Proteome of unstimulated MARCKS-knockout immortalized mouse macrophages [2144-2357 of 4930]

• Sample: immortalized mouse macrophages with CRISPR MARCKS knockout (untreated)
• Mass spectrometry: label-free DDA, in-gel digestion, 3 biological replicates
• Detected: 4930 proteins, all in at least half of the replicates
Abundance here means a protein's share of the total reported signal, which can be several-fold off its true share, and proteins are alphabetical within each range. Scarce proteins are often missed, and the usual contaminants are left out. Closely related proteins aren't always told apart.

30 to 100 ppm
• Abca1
• Abcg2
• Acad8
• Acadsb
• Acp2
• Acsl1
• Acyp1
• Alg5
• Alkbh5
• Ap3d1
• Arhgap12
• Arl3
• Atox1
• Bcap29
• Bccip
• Bola1
• Brox
• Ccar1
• Ccdc88b
• Cd84
• Cdan1
• Cdk11b
• Celf1
• Chd1l
• Clasp2
• Colec12
• Cox7a2
• Creg1
• Crlf3
• Ctbp1
• Ctnna1
• Ctu2
• Dcaf1
• Dcaf13
• Dctn3
• Dcun1d5
• Ddx54
• Dera
• Derl1
• Dhcr7
• Diaph2
• Dimt1
• Dnaaf5
• Dnajb1
• Dnajc9
• Dnph1
• Dock7
• Dok2
• Ecsit
• Eefsec
• Elp2
• Exoc7
• Exosc8
• Fam114a2
• Fgd2
• Fgd3
• Fkbp8
• Fnta
• Gabarapl2
• Galm
• Gatad2a
• Gbp2
• Gcat
• Glb1
• Glrx
• Gltp
• Glyr1
• Gopc
• Gpaa1
• Gpd1l
• Gtf2b
• Hacd3
• Hadh
• Hpf1
• Hs1bp3
• Hspa1l
• Htatip2
• Ifrd1
• Ikbkb
• Ist1
• Itsn1
• Jpt2
• Kcnab2
• Kdm1a
• Kif23
• Kpna6
• Larp4b
• Lcp2
• Ldhb
• Lias
• Lpl
• Lsm8
• Lyplal1
• Maoa
• Map1s
• Mapk9
• Mesd
• Mettl13
• Mical1
• Mpi
• Mrpl15
• Mrpl4
• Mrps7
• Mrps9
• Mta1
• Mtr
• Nagk
• Ncstn
• Ndufa6
• Ndufaf5
• Ndufc2
• Nrp2
• Nt5c
• Nudt19
• Nup37
• Nup58
• Oas1a
• Parp2
• Pccb
• Pcmt1
• Pcnp
• Pcyox1l
• Pde6d
• Pdk1
• Pgm2l1
• Pgrmc2
• Phyhd1
• Plbd2
• Plekho1
• Polr3b
• Ppme1
• Ppp2r1b
• Ppp4c
• Prim2
• Prpf38b
• Prxl2a
• Pter
• Ptp4a1
• Ptpn2
• Ptrh2
• Pum1
• Pxk
• Rab5a
• Rabggta
• Ranbp10
• Rars2
• Rbm15
• Rcor1
• Rdh13
• Rexo4
• Rfc3
• Rhot1
• Rnps1
• Rrp7a
• Rsad2
• Sar1a
• Scyl2
• Sdhd
• Sec13
• Selenof
• Sf3b6
• Sirt2
• Slc12a9
• Slc37a2
• Slc6a6
• Smyd5
• Snap23
• Snrpf
• Snx9
• Spag9
• Stau1
• Sting1
• Stt3b
• Supv3l1
• Tbcd
• Tbl1x
• Thoc6
• Thtpa
• Timm13
• Timm9
• Tk1
• Tmem41b
• Tom1
• Tor1aip1
• Trip10
• Trmt61a
• Tsg101
• Tubg1
• Txn2
• Uba3
• Ubap2
• Ufd1
• Urb1
• Uri1
• Usp24
• Usp8
• Vamp8
• Vma22
• Vmp1
• Vps36
• Vps39
• Vps50
• Vps51
• Vta1
• Washc2
• Wdr18
• Wdr70
• Xab2
• Xpnpep3
• Ythdf2
• Zc3h11a
• Zmpste24
• Znf326
• Znf622